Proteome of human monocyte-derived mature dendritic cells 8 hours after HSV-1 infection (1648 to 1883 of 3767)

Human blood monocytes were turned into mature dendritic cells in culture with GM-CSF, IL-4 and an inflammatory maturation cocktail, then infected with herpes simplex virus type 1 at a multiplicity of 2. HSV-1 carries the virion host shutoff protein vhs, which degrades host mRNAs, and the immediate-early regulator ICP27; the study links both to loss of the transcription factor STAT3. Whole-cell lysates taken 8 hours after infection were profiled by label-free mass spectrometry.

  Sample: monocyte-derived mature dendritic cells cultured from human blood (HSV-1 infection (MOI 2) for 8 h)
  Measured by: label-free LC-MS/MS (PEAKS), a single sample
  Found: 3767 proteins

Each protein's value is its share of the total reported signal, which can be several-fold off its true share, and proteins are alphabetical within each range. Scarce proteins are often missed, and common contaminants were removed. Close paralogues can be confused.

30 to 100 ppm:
  ABHD16A – Phosphatidylserine lipase ABHD16A
  ABRAXAS2 – BRISC complex subunit Abraxas 2
  ACAD9 – Complex I assembly factor ACAD9, mitochondrial
  ACADS – Short-chain specific acyl-CoA dehydrogenase, mitochondrial
  ACAP2 – Arf-GAP with coiled-coil, ANK repeat and PH domain-containing protein 2
  ACO1 – Cytoplasmic aconitate hydratase
  ACTL6A – Actin-like protein 6A
  ADISSP – Adipose-secreted signaling protein
  ADPRH – ADP-ribosylhydrolase ARH1
  AGPAT3 – 1-acyl-sn-glycerol-3-phosphate acyltransferase gamma
  AHCTF1 – Protein ELYS
  AHCYL2 – Adenosylhomocysteinase 3
  AKAP12 – A-kinase anchor protein 12
  AKAP13 – A-kinase anchor protein 13
  ANKRD44 – Serine/threonine-protein phosphatase 6 regulatory ankyrin repeat subunit B
  AP1S2 – AP-1 complex subunit sigma-2
  AP3M1 – AP-3 complex subunit mu-1
  AP3S1 – AP-3 complex subunit sigma-1
  ARFGAP2 – ADP-ribosylation factor GTPase-activating protein 2
  ARHGAP10 – Rho GTPase-activating protein 10
  ARL1 – ADP-ribosylation factor-like protein 1
  ARL8A – ADP-ribosylation factor-like protein 8A
  ASCC3 – Activating signal cointegrator 1 complex subunit 3
  ATP2B1 – Plasma membrane calcium-transporting ATPase 1
  BABAM2 – BRISC and BRCA1-A complex member 2
  BLOC1S1 – Biogenesis of lysosome-related organelles complex 1 subunit 1
  BROX – BRO1 domain-containing protein BROX
  C11orf54 – Ester hydrolase C11orf54
  CALU – Calumenin
  CEP170 – Centrosomal protein of 170 kDa
  CHCHD2 – Coiled-coil-helix-coiled-coil-helix domain-containing protein 2
  CLCN7 – H(+)/Cl(-) exchange transporter 7
  CMTM6 – CKLF-like MARVEL transmembrane domain-containing protein 6
  COASY – Bifunctional coenzyme A synthase
  COMMD3 – COMM domain-containing protein 3
  COMMD4 – COMM domain-containing protein 4
  COPG2 – Coatomer subunit gamma-2
  COPS4 – COP9 signalosome complex subunit 4
  COPS6 – COP9 signalosome complex subunit 6
  COPS8 – COP9 signalosome complex subunit 8
  CPSF1 – Cleavage and polyadenylation specificity factor subunit 1
  CSNK2A2 – Casein kinase II subunit alpha'
  CUL2 – Cullin-2
  CUL5 – Cullin-5
  CYTH1 – Cytohesin-1
  DCTN4 – Dynactin subunit 4
  DNAJC3 – DnaJ homolog subfamily C member 3
  DNAJC7 – DnaJ homolog subfamily C member 7
  DNPEP – Aspartyl aminopeptidase
  DPF2 – Zinc finger protein ubi-d4
  DYNC1LI1 – Cytoplasmic dynein 1 light intermediate chain 1
  ENSA – Alpha-endosulfine
  ERLEC1 – Endoplasmic reticulum lectin 1
  FAHD1 – Oxaloacetate tautomerase FAHD1, mitochondrial
  FAM3C – Protein FAM3C
  FARSA – Phenylalanine--tRNA ligase alpha subunit
  FARSB – Phenylalanine--tRNA ligase beta subunit
  FGR – Tyrosine-protein kinase Fgr
  FIS1 – Mitochondrial fission 1 protein
  FKBP8 – Peptidyl-prolyl cis-trans isomerase FKBP8
  FNTA – Protein farnesyltransferase/geranylgeranyltransferase type-1 subunit alpha
  FXR1 – Fragile X mental retardation syndrome-related protein 1
  GAB2 – GRB2-associated-binding protein 2
  GALE – UDP-glucose 4-epimerase
  GGA1 – ADP-ribosylation factor-binding protein GGA1
  GIT1 – ARF GTPase-activating protein GIT1
  gL – Envelope glycoprotein L from Human herpesvirus 1
  GLA – Alpha-galactosidase A
  GMPPA – Mannose-1-phosphate guanylyltransferase regulatory subunit alpha
  GNG2 – Guanine nucleotide-binding protein subunit gamma
  GNS – N-acetylglucosamine-6-sulfatase
  GPR183 – G-protein coupled receptor 183
  GPS1 – COP9 signalosome complex subunit 1
  GRK2 – Beta-adrenergic receptor kinase 1
  GRPEL1 – GrpE protein homolog 1, mitochondrial
  GSTT1 – Glutathione S-transferase theta-1
  GSTZ1 – Maleylacetoacetate isomerase
  GUSB – Beta-glucuronidase
  HDGFL2 – Hepatoma-derived growth factor-related protein 2
  HEBP2 – Heme-binding protein 2
  HKDC1 – Hexokinase HKDC1
  HMX3 – Homeobox protein HMX3
  HNMT – Histamine N-methyltransferase
  HS1BP3 – HCLS1-binding protein 3
  IAH1 – Isoamyl acetate-hydrolyzing esterase 1 homolog
  IGBP1 – Immunoglobulin-binding protein 1
  IPO5 – Importin-5
  IRF5 – Interferon regulatory factor 5
  ISCU – Iron-sulfur cluster assembly enzyme ISCU
  KIFBP – KIF-binding protein
  KMO – Kynurenine 3-monooxygenase
  KPNA1 – Importin subunit alpha-5
  LACTB2 – Endoribonuclease LACTB2
  LEMD2 – LEM domain-containing protein 2
  LGMN – Legumain
  LRPAP1 – Alpha-2-macroglobulin receptor-associated protein
  LSM6 – U6 snRNA-associated Sm-like protein LSm6
  MAPK14 – Mitogen-activated protein kinase 14
  MAVS – Mitochondrial antiviral-signaling protein
  MCCC1 – Methylcrotonoyl-CoA carboxylase subunit alpha, mitochondrial
  MCCC2 – Methylcrotonoyl-CoA carboxylase beta chain, mitochondrial
  MCFD2 – Multiple coagulation factor deficiency protein 2
  MIA3 – Transport and Golgi organization protein 1 homolog
  MMS19 – MMS19 nucleotide excision repair protein homolog
  MRPL39 – Large ribosomal subunit protein mL39
  MRRF – Ribosome-recycling factor, mitochondrial
  MSMO1 – Methylsterol monooxygenase 1
  MSRA – Mitochondrial peptide methionine sulfoxide reductase
  MTSS1 – Protein MTSS 1
  NAE1 – NEDD8-activating enzyme E1 regulatory subunit
  NAP1L1 – Nucleosome assembly protein 1-like 1
  NAXE – NAD(P)H-hydrate epimerase
  NCF4 – Neutrophil cytosol factor 4
  NDUFB9 – NADH dehydrogenase [ubiquinone] 1 beta subcomplex subunit 9
  NEK7 – Serine/threonine-protein kinase Nek7
  NFKBIE – NF-kappa-B inhibitor epsilon
  NQO1 – NAD(P)H dehydrogenase [quinone] 1
  NRDC – Nardilysin
  NUP188 – Nucleoporin NUP188
  NUP62 – Nuclear pore glycoprotein p62
  OCIAD1 – OCIA domain-containing protein 1
  OPA1 – Dynamin-like GTPase OPA1, mitochondrial
  OSBPL8 – Oxysterol-binding protein-related protein 8
  PABPC4 – Polyadenylate-binding protein 4
  PAIP1 – Polyadenylate-binding protein-interacting protein 1
  PANK4 – 4'-phosphopantetheine phosphatase
  PBDC1 – Protein PBDC1
  PDCD1LG2 – Programmed cell death 1 ligand 2
  PDE12 – 2',5'-phosphodiesterase 12
  PDE6D – Retinal rod rhodopsin-sensitive cGMP 3',5'-cyclic phosphodiesterase subunit delta
  PEF1 – Peflin
  PEX19 – Peroxisomal biogenesis factor 19
  PFDN4 – Prefoldin subunit 4
  PGRMC2 – Membrane-associated progesterone receptor component 2
  PIK3R1 – Phosphatidylinositol 3-kinase regulatory subunit alpha
  PIR – Pirin
  PLAA – Phospholipase A-2-activating protein
  PLBD1 – Phospholipase B-like 1
  PLOD3 – Multifunctional procollagen lysine hydroxylase and glycosyltransferase LH3
  PLXNA1 – Plexin-A1
  PPM1G – Protein phosphatase 1G
  PPP5C – Serine/threonine-protein phosphatase
  PRKCB – Protein kinase C beta type
  PRPF3 – U4/U6 small nuclear ribonucleoprotein Prp3
  PRPF40A – Pre-mRNA-processing factor 40 homolog A
  PSMB5 – Proteasome subunit beta type-5
  PTPN11 – Tyrosine-protein phosphatase non-receptor type 11
  PTPN23 – Tyrosine-protein phosphatase non-receptor type 23
  PTPRJ – Receptor-type tyrosine-protein phosphatase eta
  QKI – KH domain-containing RNA-binding protein QKI
  RAB12 – Ras-related protein Rab-12
  RAB13 – Ras-related protein Rab-13
  RAB27A – Ras-related protein Rab-27A
  RAB32 – Ras-related protein Rab-32
  RAB3D – Ras-related protein Rab-3D
  RAB3GAP2 – Rab3 GTPase-activating protein non-catalytic subunit
  RAB6C – Ras-related protein Rab-6C
  RABGGTB – Geranylgeranyl transferase type-2 subunit beta
  RAP1GDS1 – Rap1 GTPase-GDP dissociation stimulator 1
  RAP2C – Ras-related protein Rap-2c
  RAPGEF1 – Rap guanine nucleotide exchange factor 1
  RBM25 – RNA-binding protein 25
  RPE – Ribulose-phosphate 3-epimerase
  RRAGC – Ras-related GTP-binding protein C
  RTCA – RNA 3'-terminal phosphate cyclase
  SBDS – Ribosome maturation protein SBDS
  SCARB2 – Lysosome membrane protein 2
  SCYL1 – N-terminal kinase-like protein
  SDCBP – Syntenin-1
  SEC24B – Protein transport protein Sec24B
  SEC61A1 – Protein transport protein Sec61 subunit alpha isoform 1
  SEC62 – Translocation protein SEC62
  SELENOF – Selenoprotein F
  SEMA4A – Semaphorin-4A
  SEPT11 – Septin 11 isoform CRA_b
  SF3B6 – Splicing factor 3B subunit 6
  SLC12A9 – Solute carrier family 12 member 9
  SLC2A6 – Solute carrier family 2, facilitated glucose transporter member 6
  SLC35A4 – SLC35A4 upstream open reading frame protein
  SLK – STE20-like serine/threonine-protein kinase
  SMARCD1 – SWI/SNF-related matrix-associated actin-dependent regulator of chromatin subfamily D member 1
  SMC3 – Structural maintenance of chromosomes protein 3
  SNRNP40 – U5 small nuclear ribonucleoprotein 40 kDa protein
  SNRPA – U1 small nuclear ribonucleoprotein A
  SNX27 – Sorting nexin-27
  SPAG9 – C-Jun-amino-terminal kinase-interacting protein 4
  SPR – Sepiapterin reductase
  SRC – Proto-oncogene tyrosine-protein kinase Src
  SRGN – Serglycin
  SRM – Spermidine synthase
  SRPRB – Signal recognition particle receptor subunit beta
  SRRM1 – Serine/arginine repetitive matrix protein 1
  SSRP1 – FACT complex subunit SSRP1
  STAM2 – Signal transducing adapter molecule 2
  STK26 – Serine/threonine-protein kinase 26
  STX5 – Syntaxin-5
  SUMF2 – Inactive C-alpha-formylglycine-generating enzyme 2
  SUPT6H – Transcription elongation factor SPT6
  SYAP1 – Synapse-associated protein 1
  SYNPO – Synaptopodin
  TACC3 – Transforming acidic coiled-coil-containing protein 3
  TAF15 – TATA-binding protein-associated factor 2N
  TAOK3 – Serine/threonine-protein kinase TAO3
  TAX1BP3 – Tax1-binding protein 3
  TBL2 – Transducin beta-like protein 2
  TECR – Very-long-chain enoyl-CoA reductase
  TIMM8A – Mitochondrial import inner membrane translocase subunit Tim8 A
  TKFC – Triokinase/FMN cyclase
  TMEM109 – Voltage-gated monoatomic cation channel TMEM109
  TMEM33 – Transmembrane protein 33
  TMX3 – Protein disulfide-isomerase TMX3
  TNS3 – Tensin-3
  TOMM70 – Mitochondrial import receptor subunit TOM70
  TPMT – Thiopurine S-methyltransferase
  TRAPPC2L – Trafficking protein particle complex subunit 2-like protein
  TRIR – Telomerase RNA component interacting RNase
  TTC1 – Tetratricopeptide repeat protein 1
  TUBG1 – Tubulin gamma-1 chain
  UBE2R2 – Ubiquitin-conjugating enzyme E2 R2
  UFC1 – Ubiquitin-fold modifier-conjugating enzyme 1
  UFL1 – E3 UFM1-protein ligase 1
  UGDH – UDP-glucose 6-dehydrogenase
  UL52 – DNA primase from Human herpesvirus 1
  UQCRQ – Cytochrome b-c1 complex subunit 8
  US3 – Serine/threonine-protein kinase US3 from Human herpesvirus 1
  USP8 – Ubiquitin carboxyl-terminal hydrolase 8
  VAMP7 – Vesicle-associated membrane protein 7
  VPS11 – Vacuolar protein sorting-associated protein 11 homolog
  VPS28 – Vacuolar protein sorting-associated protein 28 homolog
  VPS33A – Vacuolar protein sorting-associated protein 33A
  VPS36 – Vacuolar protein-sorting-associated protein 36
  WASHC4 – WASH complex subunit 4
  WDR44 – WD repeat-containing protein 44
  WIPI2 – WD repeat domain phosphoinositide-interacting protein 2
  ZC3H4 – Zinc finger CCCH domain-containing protein 4
  ZZEF1 – Zinc finger ZZ-type and EF-hand domain-containing protein 1